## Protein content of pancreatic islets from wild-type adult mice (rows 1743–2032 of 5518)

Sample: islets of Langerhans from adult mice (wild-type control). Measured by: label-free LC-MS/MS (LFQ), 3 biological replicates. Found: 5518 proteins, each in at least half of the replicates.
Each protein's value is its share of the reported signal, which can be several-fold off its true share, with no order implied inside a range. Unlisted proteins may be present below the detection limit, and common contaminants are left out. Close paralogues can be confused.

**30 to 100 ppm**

| gene name | protein |
| --- | --- |
| Abhd6 | Monoacylglycerol lipase ABHD6 |
| Abr | Active breakpoint cluster region-related protein |
| Acot11 | Acyl-coenzyme A thioesterase 11 |
| Acox1 | Peroxisomal acyl-coenzyme A oxidase 1 |
| Acsf3 | Malonate--CoA ligase ACSF3, mitochondrial |
| Acsl1 | Long-chain-fatty-acid--CoA ligase 1 |
| Actl6a | Actin-like protein 6A |
| Acyp1 | Acylphosphatase-1 |
| Add1 | Alpha-adducin |
| Adprh | ADP-ribosylhydrolase ARH1 |
| Agpat3 | 1-acyl-sn-glycerol-3-phosphate acyltransferase gamma |
| Ahcyl2 | Putative adenosylhomocysteinase 3 |
| Akr1b10 | aldose reductase |
| Ap1m1 | AP-1 complex subunit mu-1 |
| Ap3m1 | AP-3 complex subunit mu-1 |
| Apoo | MICOS complex subunit Mic26 |
| Arfgef2 | Brefeldin A-inhibited guanine nucleotide-exchange protein 2 |
| Arfip2 | Arfaptin-2 |
| Arhgdib | Rho GDP-dissociation inhibitor 2 |
| Arhgef12 | Rho guanine nucleotide exchange factor 12 |
| Arl8b | ADP-ribosylation factor-like protein 8B |
| Arpp19 | cAMP-regulated phosphoprotein 19 |
| Arsb | Arylsulfatase B |
| Ascc3 | Activating signal cointegrator 1 complex subunit 3 |
| Atad3a | ATPase family AAA domain-containing protein 3A |
| Atl2 | Atlastin-2 |
| Atp6ap1 | V-type proton ATPase subunit S1 |
| Bag1 | BAG family molecular chaperone regulator 1 |
| Bag5 | BAG family molecular chaperone regulator 5 |
| Bcam | Basal cell adhesion molecule |
| Bcl2l13 | Bcl-2-like protein 13 |
| Bet1 | BET1 homolog |
| Bgn | Biglycan |
| Blvra | Biliverdin reductase A |
| Blvrb | Flavin reductase (NADPH) |
| Bsdc1 | BSD domain-containing protein 1 |
| C1galt1 | Glycoprotein-N-acetylgalactosamine 3-beta-galactosyltransferase 1 |
| Ccdc22 | Coiled-coil domain-containing protein 22 |
| Ccdc6 | Coiled-coil domain-containing protein 6 |
| Cd200 | OX-2 membrane glycoprotein |
| Cdh2 | Cadherin-2 |
| Cds2 | Phosphatidate cytidylyltransferase 2 |
| Cep170 | Centrosomal protein of 170 kDa |
| Cgref1 | Cell growth regulator with EF hand domain protein 1 |
| Chchd6 | MICOS complex subunit Mic25 |
| Cmbl | Carboxymethylenebutenolidase homolog |
| Coasy | Bifunctional coenzyme A synthase |
| Cog4 | Conserved oligomeric Golgi complex subunit 4 |
| Cops5 | COP9 signalosome complex subunit 5 |
| Cops8 | COP9 signalosome complex subunit 8 |
| Cox7c | Cytochrome c oxidase subunit 7C, mitochondrial |
| Crk | Adapter molecule crk |
| Crocc | Rootletin |
| Cryzl2 | Quinone oxidoreductase-like protein 2 |
| Cstf3 | Cleavage stimulation factor subunit 3 |
| Ctcf | Transcriptional repressor CTCF |
| Ctrc | Chymotrypsin-C |
| Ctsa | Lysosomal protective protein |
| Cux1 | Protein CASP |
| Cyp20a1 | Cytochrome P450 20A1 |
| Cyrib | CYFIP-related Rac1 interactor B |
| Czib | CXXC motif containing zinc binding protein |
| Dek | Protein DEK |
| Dennd4c | DENN domain-containing protein 4C |
| Dglucy | D-glutamate cyclase, mitochondrial |
| Dhdh | Trans-1,2-dihydrobenzene-1,2-diol dehydrogenase |
| Dhrs4 | Dehydrogenase/reductase SDR family member 4 |
| Dhx32 | Putative pre-mRNA-splicing factor ATP-dependent RNA helicase DHX32 |
| Dlg1 | Disks large homolog 1 |
| Dmxl2 | DmX-like protein 2 |
| Dnaja3 | DnaJ homolog subfamily A member 3, mitochondrial |
| Dnajc10 | DnaJ homolog subfamily C member 10 |
| Dock7 | Dedicator of cytokinesis protein 7 |
| Dpp9 | Dipeptidyl peptidase 9 |
| Dpysl3 | Dihydropyrimidinase-related protein 3 |
| Drg2 | Developmentally-regulated GTP-binding protein 2 |
| Dusp3 | Dual specificity protein phosphatase 3 |
| Dysf | Dysferlin |
| Efl1 | Elongation factor-like GTPase 1 |
| Eif1ax | Eukaryotic translation initiation factor 1A, X-chromosomal |
| Eif2b3 | Translation initiation factor eIF2B subunit gamma |
| Elapor2 | Endosome/lysosome-associated apoptosis and autophagy regulator family member 2 |
| Eloc | Elongin-C |
| Emd | Emerin |
| Eml2 | Echinoderm microtubule-associated protein-like 2 |
| Epcam | Epithelial cell adhesion molecule |
| Exoc4 | Exocyst complex component 4 |
| Faah | Fatty-acid amide hydrolase 1 |
| Fam98b | Protein FAM98B |
| Fubp3 | Far upstream element (FUSE) binding protein 3 |
| Fxr2 | FMR1 autosomal homolog 2 |
| Gak | Cyclin-G-associated kinase |
| Gba1 | Lysosomal acid glucosylceramidase |
| Gclm | Glutamate--cysteine ligase regulatory subunit |
| Gdap1 | Ganglioside-induced differentiation-associated protein 1 |
| Gfus | GDP-L-fucose synthase |
| Gga1 | ADP-ribosylation factor-binding protein GGA1 |
| Gimap4 | GTPase IMAP family member 4 |
| Glrx | Glutaredoxin-1 |
| Glrx5 | Glutaredoxin-related protein 5, mitochondrial |
| Gmfb | Glia maturation factor beta |
| Gng4 | Guanine nucleotide-binding protein G(I)/G(S)/G(O) subunit gamma-4 |
| Gnl1 | Guanine nucleotide-binding protein-like 1 |
| Gnptg | N-acetylglucosamine-1-phosphotransferase subunit gamma |
| Gpd1l | Glycerol-3-phosphate dehydrogenase 1-like protein |
| Grb2 | Growth factor receptor-bound protein 2 |
| Gss | Glutathione synthetase |
| Gstt2 | Glutathione S-transferase theta-2 |
| Gtf2i | General transcription factor II-I |
| H2-Ab1 | H-2 class II histocompatibility antigen, A-D beta chain |
| H2-L | H-2 class I histocompatibility antigen, L-D alpha chain |
| Hap1 | Huntingtin-associated protein 1 |
| Hcls1 | Hematopoietic lineage cell-specific protein |
| Hdac2 | Histone deacetylase 2 |
| Hdgfl2 | Hepatoma-derived growth factor-related protein 2 |
| Hmgn3 | High mobility group nucleosome-binding domain-containing protein 3 |
| Hook1 | Protein Hook homolog 1 |
| Hsd17b11 | Estradiol 17-beta-dehydrogenase 11 |
| Ik | Protein Red |
| Ilk | Scaffold protein ILK |
| Inpp1 | Inositol polyphosphate 1-phosphatase |
| Irf2bp2 | Interferon regulatory factor 2-binding protein 2 |
| Iscu | Iron-sulfur cluster assembly enzyme ISCU |
| Isoc2a | Isochorismatase domain-containing protein 2A |
| Kif1a | Kinesin-like protein KIF1A |
| Klc2 | Kinesin light chain 2 |
| Klc3 | Kinesin light chain 3 |
| Lamtor5 | Ragulator complex protein LAMTOR5 |
| Lbr | Delta(14)-sterol reductase LBR |
| Lgals3 | Galectin-3 |
| Lmf1 | Lipase maturation factor 1 |
| Lnpk | Endoplasmic reticulum junction formation protein lunapark |
| Lrrfip2 | Leucine-rich repeat flightless-interacting protein 2 |
| Lsp1 | Lymphocyte-specific protein 1 |
| Lztfl1 | Leucine zipper transcription factor-like protein 1 |
| Madd | MAP kinase-activating death domain protein |
| Maged1 | Melanoma-associated antigen D1 |
| Man2b2 | Epididymis-specific alpha-mannosidase |
| Map2k2 | Dual specificity mitogen-activated protein kinase kinase 2 |
| Map7 | Ensconsin |
| Mdp1 | Magnesium-dependent phosphatase 1 |
| Me1 | NADP-dependent malic enzyme |
| Mprip | Myosin phosphatase Rho-interacting protein |
| Mri1 | Methylthioribose-1-phosphate isomerase |
| Mrpl13 | Large ribosomal subunit protein uL13m |
| Msi2 | RNA-binding protein Musashi homolog 2 |
| Mtx2 | Metaxin-2 |
| Myg1 | MYG1 exonuclease |
| Naa15 | N-alpha-acetyltransferase 15, NatA auxiliary subunit |
| Nagk | N-acetyl-D-glucosamine kinase |
| Nasp | Nuclear autoantigenic sperm protein |
| Ncstn | Nicastrin |
| Ndufb6 | NADH dehydrogenase [ubiquinone] 1 beta subcomplex subunit 6 |
| Necap1 | Adaptin ear-binding coat-associated protein 1 |
| Nfu1 | NFU1 iron-sulfur cluster scaffold homolog, mitochondrial |
| Nid1 | Nidogen-1 |
| Nit1 | Deaminated glutathione amidase |
| Nmral1 | NmrA-like family domain-containing protein 1 |
| Nsun2 | RNA cytosine C(5)-methyltransferase NSUN2 |
| Nucks1 | Nuclear ubiquitous casein and cyclin-dependent kinase substrate 1 |
| Nudcd3 | NudC domain-containing protein 3 |
| Nudt21 | Cleavage and polyadenylation specificity factor subunit 5 |
| Nup62 | Nuclear pore glycoprotein p62 |
| Pacs1 | Phosphofurin acidic cluster sorting protein 1 |
| Pacsin1 | Protein kinase C and casein kinase substrate in neurons protein 1 |
| Parva | Alpha-parvin |
| Pbdc1 | Protein PBDC1 |
| Pclo | Protein piccolo |
| Pdcd4 | Programmed cell death protein 4 |
| Pdcd6 | Programmed cell death protein 6 |
| Pde3b | cGMP-inhibited 3',5'-cyclic phosphodiesterase 3B |
| Pdhx | Pyruvate dehydrogenase protein X component, mitochondrial |
| Pfdn1 | Prefoldin subunit 1 |
| Pfdn4 | Prefoldin subunit 4 |
| Pfkfb2 | 6-phosphofructo-2-kinase/fructose-2,6-bisphosphatase 2 |
| Pgap1 | GPI inositol-deacylase |
| Pick1 | PRKCA-binding protein |
| Pip4k2c | Phosphatidylinositol 5-phosphate 4-kinase type-2 gamma |
| Pkp4 | Plakophilin-4 |
| Pld3 | 5'-3' exonuclease PLD3 |
| Pnn | Pinin |
| Pnp | Purine nucleoside phosphorylase |
| Pnpla6 | Patatin-like phospholipase domain-containing protein 6 |
| Pnpo | Pyridoxine-5'-phosphate oxidase |
| Polr2a | DNA-directed RNA polymerase II subunit RPB1 |
| Ppm1a | Protein phosphatase 1A |
| Ppp1r12c | Protein phosphatase 1 regulatory subunit 12C |
| Ppp1r7 | Protein phosphatase 1 regulatory subunit 7 |
| Ppp2r2a | Serine/threonine-protein phosphatase 2A 55 kDa regulatory subunit B alpha isoform |
| Prkaa1 | 5'-AMP-activated protein kinase catalytic subunit alpha-1 |
| Prmt5 | Protein arginine N-methyltransferase 5 |
| Prpf4 | U4/U6 small nuclear ribonucleoprotein Prp4 |
| Prpf40a | Pre-mRNA-processing factor 40 homolog A |
| Psmd9 | 26S proteasome non-ATPase regulatory subunit 9 |
| Psme4 | Proteasome activator complex subunit 4 |
| Ptgr3 | Prostaglandin reductase-3 |
| Qpctl | Glutaminyl-peptide cyclotransferase-like protein |
| Qsox1 | Sulfhydryl oxidase 1 |
| Rab5b | Ras-related protein Rab-5B |
| Rab5c | Ras-related protein Rab-5C |
| Rabl6 | Rab-like protein 6 |
| Raly | RNA-binding protein Raly |
| Ranbp3 | Ran-binding protein 3 |
| Rbbp9 | Serine hydrolase RBBP9 |
| Rcc2 | Protein RCC2 |
| Rcn3 | Reticulocalbin-3 |
| Rida | 2-iminobutanoate/2-iminopropanoate deaminase |
| Rint1 | RAD50-interacting protein 1 |
| Rnmt | mRNA cap guanine-N(7) methyltransferase |
| Rock1 | Rho-associated protein kinase 1 |
| Rsl1d1 | Ribosomal L1 domain-containing protein 1 |
| Rsu1 | Ras suppressor protein 1 |
| Rufy1 | RUN and FYVE domain-containing protein 1 |
| S100a10 | Protein S100-A10 |
| Sae1 | SUMO-activating enzyme subunit 1 |
| Sart1 | U4/U6.U5 tri-snRNP-associated protein 1 |
| Sccpdh | Saccharopine dehydrogenase-like oxidoreductase |
| Sec61b | Protein transport protein Sec61 subunit beta |
| Sephs1 | Selenide, water dikinase 1 |
| Sepsecs | O-phosphoseryl-tRNA(Sec) selenium transferase |
| Septin8 | Septin-8 |
| Serpinb9 | Leukocyte elastase inhibitor |
| Sf3b5 | Splicing factor 3B subunit 5 |
| Sgsm1 | Small G protein signaling modulator 1 |
| Sh3gl1 | Endophilin-A2 |
| Sh3kbp1 | SH3 domain-containing kinase-binding protein 1 |
| Shtn1 | Shootin-1 |
| Sil1 | Nucleotide exchange factor SIL1 |
| Slc25a24 | Mitochondrial adenyl nucleotide antiporter SLC25A24 |
| Sltm | SAFB-like transcription modulator |
| Smarca5 | SWI/SNF-related matrix-associated actin-dependent regulator of chromatin subfamily A member 5 |
| Snap29 | Synaptosomal-associated protein 29 |
| Snap47 | Synaptosomal-associated protein 47 |
| Snrpa1 | U2 small nuclear ribonucleoprotein A' |
| Snrpc | U1 small nuclear ribonucleoprotein C |
| Snx12 | Sorting nexin-12 |
| Spag9 | C-Jun-amino-terminal kinase-interacting protein 4 |
| Srp9 | Signal recognition particle 9 kDa protein |
| Srsf5 | Serine/arginine-rich splicing factor 5 |
| Srsf9 | Serine/arginine-rich splicing factor 9 |
| Ssbp1 | Single-stranded DNA-binding protein, mitochondrial |
| Stat1 | Signal transducer and activator of transcription 1 |
| Stat3 | Signal transducer and activator of transcription 3 |
| Stt3b | Dolichyl-diphosphooligosaccharide--protein glycosyltransferase subunit STT3B |
| Stx5 | Syntaxin-5 |
| Supt16h | FACT complex subunit SPT16 |
| Supt5h | Transcription elongation factor SPT5 |
| Susd2 | Sushi domain-containing protein 2 |
| Syn1 | Synapsin-1 |
| Synrg | Synergin gamma |
| Syvn1 | E3 ubiquitin-protein ligase synoviolin |
| Tbc1d1 | TBC1 domain family member 1 |
| Tbc1d23 | TBC1 domain family member 23 |
| Tbcb | Tubulin-folding cofactor B |
| Tcerg1 | Transcription elongation regulator 1 |
| Thbs1 | Thrombospondin-1 |
| Tial1 | Nucleolysin TIAR |
| Timm13 | Mitochondrial import inner membrane translocase subunit Tim13 |
| Timm44 | Mitochondrial import inner membrane translocase subunit TIM44 |
| Timm50 | Mitochondrial import inner membrane translocase subunit TIM50 |
| Tiprl | TIP41-like protein |
| Tm9sf1 | Transmembrane 9 superfamily member 1 |
| Tmem263 | Transmembrane protein 263 |
| Tmx3 | Protein disulfide-isomerase TMX3 |
| Tollip | Toll-interacting protein |
| Tor1aip2 | Torsin-1A-interacting protein 2 |
| Tra2b | Transformer-2 protein homolog beta |
| Trap1 | Heat shock protein 75 kDa, mitochondrial |
| Trmt112 | Multifunctional methyltransferase subunit TRM112-like protein |
| Trmt6 | tRNA (adenine(58)-N(1))-methyltransferase non-catalytic subunit TRM6 |
| Tspan7 | Tetraspanin-7 |
| Txn2 | Thioredoxin, mitochondrial |
| Uba3 | NEDD8-activating enzyme E1 catalytic subunit |
| Ube2k | Ubiquitin-conjugating enzyme E2 K |
| Ubfd1 | Ubiquitin domain-containing protein UBFD1 |
| Ubtf | Nucleolar transcription factor 1 |
| Ugp2 | UTP--glucose-1-phosphate uridylyltransferase |
| Usp24 | Ubiquitin carboxyl-terminal hydrolase 24 |
| Usp7 | Ubiquitin carboxyl-terminal hydrolase 7 |
| Vac14 | Protein VAC14 homolog |
| Vmac | Vimentin-type intermediate filament-associated coiled-coil protein |
| Xpo5 | Exportin-5 |
| Xpo7 | Exportin-7 |
| Xrcc6 | X-ray repair cross-complementing protein 6 |
| Yipf6 | Protein YIPF6 |
| Yme1l1 | ATP-dependent zinc metalloprotease YME1L1 |
| Zc3h15 | Zinc finger CCCH domain-containing protein 15 |
| Znf638 | Zinc finger protein 638 |
| Zpr1 | Zinc finger protein ZPR1 |
| Zyx | Zyxin |